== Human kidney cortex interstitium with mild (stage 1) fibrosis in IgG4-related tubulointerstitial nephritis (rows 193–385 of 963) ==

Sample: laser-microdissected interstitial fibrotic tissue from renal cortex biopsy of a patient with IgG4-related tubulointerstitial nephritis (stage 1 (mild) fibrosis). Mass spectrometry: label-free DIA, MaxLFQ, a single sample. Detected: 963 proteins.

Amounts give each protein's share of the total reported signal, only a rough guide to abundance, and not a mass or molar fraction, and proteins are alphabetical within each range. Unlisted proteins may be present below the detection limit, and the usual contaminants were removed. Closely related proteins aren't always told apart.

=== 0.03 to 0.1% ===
ABCF1
ACO2
ACTR2
AIP
AKR1A1
ANP32A
ANXA11
ANXA2
AP1B1
APBB1IP
APRT
ARG1
ARHGDIB
ARHGEF1
ARHGEF2
ARPC1B
ATIC
BACC1
BLMH
CALR
CAMK2B/CAMK2D
CAP1
CCT6A
CCT8
CHD4
CLTC
COPB2
CSK
CSTF2
DDAH2
DDB1
DDOST
DDRGK1
DDX17
DDX3X
DEK
DNPEP
DPYSL2
EDC4
EDF1
EEF1G
EFHD2
EIF3B
EIF4A2
ELAVL1
EPB41L2
EPX
ERP29
ETFB
FAU
FBL
FMC1/LUC7L2
FMR1
GANAB
GCA
GET3
GLOD4
GNB1/GNB2/GNB4
GOT2
GRK2
GSN
GSR
GSTO1
GTF2I
H1-10
HBA1
HBB
HCFC1
HDLBP
HLA-A
HNRNPR
HSP90AA1
HSPE1
ICAM3
IDH2
IGHG4
IGHV3-13
IGKC
ILF3
JUP
KHDRBS1
KHSRP
KRT19
LASP1
LDHB
LMNB2
LRRC47
LTA4H
LTF
LUM
MACROH2A1
MAT2B
MDH1
MTHFD1
MVD
NARS1
NFATC2
NHERF1
NME2
NOC2L
NONO
NUMA1
NUP133
P4HB
PABPC1
PAK2
PARP1
PCBP1
PCBP2
PCNP
PDAP1
PDCD10
PDIA6
PFKL
PGAM2/PGAM1
PGLS
PHGDH
PLEC
PNN
POSTN
PPIB
PPP1R12A
PRDX2
PRDX3
PRDX5
PRDX6
PRKAR2A
PSMA1
PSMA4
PSMA6
PSMB6
PSMC2
PSMD14
PTPN6
PURA
RAB11A/RAB11B
RAB7A
RALY
RASAL3
RBMX
RELA
RNH1
RPL12
RPL17
RPL18A
RPL19
RPL31
RPL32
RPL35A
RPL7A
RPL9
RPLP2
RPS17
RPS24
RPS4X
RPS6
S100A4
SAMHD1
SELENOH
SERPINB1
SERPINB9
SF3B2
SFPQ
SH3BGRL
SNRPD1
SOD2
SON
SPTBN1
SRM
ST13/ST13P4
STAT1
STIP1
TBC1D10C
TBCA
TCOF1
TES
TKT
TLN1
TMSB4X
TNPO1
TPR
TUBA4A
UBE2M
UGP2
UPF1
VCL
WAS
WASF2
XRCC5
XRCC6
YWHAE
ZNF512
ZYX